potF, polyamine ABC transporter periplasmic polyamine-binding protein PotF, Rhodobacter capsulatus [[gene=potF]]

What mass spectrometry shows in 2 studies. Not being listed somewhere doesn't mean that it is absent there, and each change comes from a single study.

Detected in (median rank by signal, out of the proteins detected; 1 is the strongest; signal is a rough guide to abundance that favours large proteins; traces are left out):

- cultured cells [rank 300 of 1300 (2 studies, 140 to 460)]

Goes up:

- nifA1 nifA2 double deletion vs wild type, no molybdate — Rhodobacter capsulatus cells grown phototrophically in RCV minimal medium with serine — 1.7x (n=3)

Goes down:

- mopA mopB double deletion vs wild type, with 10 µM molybdate — Rhodobacter capsulatus cells grown phototrophically in RCV minimal medium with serine — 2.7x (n=3)